# Cacna1b Voltage-dependent N-type calcium channel subunit alpha-1B in Mus musculus [O55017]

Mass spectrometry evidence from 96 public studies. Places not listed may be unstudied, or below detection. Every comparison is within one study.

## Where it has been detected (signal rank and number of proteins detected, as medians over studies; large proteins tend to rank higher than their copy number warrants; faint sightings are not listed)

• thalamus: rank 1800 of 8800 (1 study)
• prefrontal cortex: rank 1700 of 5600 (4 studies, 1400 to 2700)
• frontal cortex: rank 1800 of 5400 (2 studies, 1600 to 2000)
• corpus callosum: rank 1900 of 5100 (2 studies, 1400 to 2400)
• cultured hippocampal neurons: rank 1800 of 4400 (1 study)
• primary neurons: rank 3000 of 9200 (1 study)
• brain: rank 2400 of 6000 (27 studies, middle half 1900 to 2900)
• striatum: rank 2600 of 6100 (6 studies, 850 to 2900)
• cerebral cortex: rank 2700 of 6300 (11 studies, middle half 1700 to 3000)
• hippocampus: rank 2500 of 5000 (25 studies, middle half 2000 to 2900)
• hypothalamus: rank 2900 of 6200 (4 studies, 2400 to 3900)
• olfactory bulb: rank 2700 of 5200 (2 studies, 2400 to 2900)
• cortical GFP-negative cells: rank 2800 of 4700 (1 study)
• hippocampal neurons: rank 3700 of 8000 (1 study)
• kidney: rank 4400 of 11000 (1 study)
• cerebellum: rank 4000 of 6300 (2 studies, 3700 to 4200)
• spinal cord: rank 3600 of 5300 (2 studies, 2100 to 5100)

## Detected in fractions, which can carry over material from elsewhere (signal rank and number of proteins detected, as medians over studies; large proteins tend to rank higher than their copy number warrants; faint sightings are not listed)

• brain, membranes: rank 470 of 4300 (2 studies, 440 to 500)
• cerebral cortex, synaptoneurosomes: rank 830 of 8600 (1 study)
• forebrain, integral membranes: rank 510 of 1900 (1 study)
• cerebral cortex, synaptosomes: rank 860 of 4800 (1 study)
• brain, synaptoneurosomes: rank 960 of 4300 (1 study)
• hippocampus, synaptosomes: rank 1200 of 4900 (2 studies, 1000 to 1400)

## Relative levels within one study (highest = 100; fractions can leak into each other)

• brain 100, liver 33, kidney 25
• frontal cortex 100, hippocampus 80, striatum 67, olfactory bulb 51, down to cerebellum 21

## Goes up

• mouse embryonic stem cells (E14TG2a) differentiated towards epiblast-like cells; 48 h of epiblast-like cell induction vs untreated: 2.5× (n=4)

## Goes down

• corpus callosum of mice; lysolecithin lesion at 7 dpi vs no injection: 1.5× (n=4)
• corpus callosum of mice; lysolecithin lesion at 14 dpi vs no injection: 1.5× (n=5)
• cultured dorsal root ganglion explants of adult wild-type mice; oxaliplatin (50 uM, 48 h) vs vehicle: 1.7× (n=4)
• cranial motor neurons induced from mouse embryonic stem cells; cyclopiazonic acid (36 h) vs untreated: 1.5× (n=2)

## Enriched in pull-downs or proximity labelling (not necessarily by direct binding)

• streptavidin pull-downs from brainstem of adult mice; TH-Cre;Rosa26-TurboID biotinylated-protein pull-down vs wild-type without TurboID: 2.2× (n=3)
• biotin-labeled proteins enriched from mouse cerebellum after in vivo photo-proximity labeling with labeling reagent 2; Nb381-DBF (GRID2-targeted) vs MBF-COOH photosensitizer: 2× (n=2)
• streptavidin pull-downs from striatum of adult mice with APEX2 expressed in dopaminergic neurons; APEX2 labeling vs APEX2-negative control: quantified only in Str APEX2 (n=4)

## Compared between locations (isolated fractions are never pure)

• Mus musculus synaptic membranes; cerebellum vs hippocampus, males: 5.1× lower (n=4)
• Mus musculus; cerebellum vs frontal cortex: 4.4× lower (n=8)
• Mus musculus; kidney vs brain: 4.1× lower (n=2)
• Mus musculus; liver vs brain: 3× lower (n=2)

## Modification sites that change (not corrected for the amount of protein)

• S2007 phosphorylation (O55017): cultured hippocampal neurons from mouse embryos (DIV21); high KCl (56 mM, 5 min) vs low KCl (5.6 mM, 5 min): 1.7× lower (n=4)
• S2109 phosphorylation (O55017): cultured hippocampal neurons from mouse embryos (DIV21); high KCl (56 mM, 5 min) vs low KCl (5.6 mM, 5 min): 1.6× higher (n=4)
• S2244 phosphorylation (O55017): cortex of 4-6 week-old mice; TrkC D240A;D242A knock-in vs wild type: 1.4× higher (n=4)
• S2244 phosphorylation (O55017): striatum of mice; low dose SKF vs vehicle: 3.6× lower (n=4)
• S48 phosphorylation (O55017): cortex of 4-6 week-old mice; TrkC D240A;D242A knock-in vs wild type: 1.7× higher (n=4)
• S48 phosphorylation (O55017): hippocampus of 4-week-old mice; TrkC D240A;D242A knock-in vs wild type: 1.3× higher (n=4)
• S766 phosphorylation (O55017): isolated pancreatic islets of mice; norepinephrine (30 min) vs untreated: 1.4× lower (n=3)
• S875 phosphorylation (O55017): cultured hippocampal neurons from mouse embryos (DIV21); high KCl (56 mM, 5 min) vs low KCl (5.6 mM, 5 min): 2.7× higher (n=4)
• T1932 phosphorylation (O55017): cultured hippocampal neurons from mouse embryos (DIV21); high KCl (56 mM, 5 min) vs low KCl (5.6 mM, 5 min): 2.1× lower (n=4)
• T1935 phosphorylation (O55017): cortex of 4-6 week-old mice; TrkC D240A;D242A knock-in vs wild type: 1.5× higher (n=4)